**Arginyl-alanine**

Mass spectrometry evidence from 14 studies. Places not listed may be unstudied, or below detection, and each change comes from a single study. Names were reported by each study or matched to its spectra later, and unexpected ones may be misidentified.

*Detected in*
larva (Danio rerio) | 1 study
cultured cells (Eggerthella lenta) | 1 study
cultured cells (Fusobacterium nucleatum) | 1 study
jejunum lumen (Homo sapiens) | 1 study
HOG cells (Homo sapiens) | 1 study
neutrophils (Homo sapiens) | 1 study
A549 cells (Homo sapiens) | 1 study
A549 cells (Homo sapiens with Rickettsia parkeri) | 1 study
urine (Homo sapiens) | 1 study
blood plasma (Mus musculus) | 1 study
liver (Mus musculus) | 1 study
cecal contents (Mus musculus) | 1 study
cecal contents (Mus musculus with Eggerthella lenta) | 1 study
large intestine contents (Mus musculus) | 1 study
large intestine contents (Mus musculus with Eggerthella lenta) | 1 study
small intestine contents (Mus musculus) | 1 study
small intestine contents (Mus musculus with Eggerthella lenta) | 1 study
blood serum (Mus musculus) | 1 study
feces (Mus musculus) | 1 study
cerebral cortex (Mus musculus) | 1 study
small intestine lumen (microbial community with Homo sapiens) | 1 study
stool (microbial community with Homo sapiens) | 1 study

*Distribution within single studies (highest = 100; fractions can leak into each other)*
Mus musculus: pons 100, medulla 89, thalamus 58, midbrain 54, down to hippocampus 31

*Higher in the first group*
IDH1 R132H vs empty vector, both with DMSO [human HOG oligodendroglioma cells expressing IDH1 R132H vs human HOG oligodendroglioma cells expressing empty vector]: 3.4× (n=8)

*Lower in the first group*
48 h vs 6 h of growth in Gifu-R medium [anaerobic liquid cultures of Eggerthella lenta (cells and medium)]: 3.1× (n=3)
48 h vs 6 h of growth in Mega-R medium [anaerobic liquid cultures of Eggerthella lenta (cells and medium)]: 1.5× (n=3)
48 h vs 6 h of growth in CHG medium [anaerobic liquid cultures of Fusobacterium nucleatum (cells and medium)]: 1.9× (n=3)
48 h vs 6 h of growth in Gifu medium [anaerobic liquid cultures of Fusobacterium nucleatum (cells and medium)]: 3.5× (n=3)
ndufs2-/- vs wild type [whole 7-day-old zebrafish larvae]: 12× (n=3)
severe vs mild COVID-19 [neutrophils isolated from human blood]: 1.6× (n=26)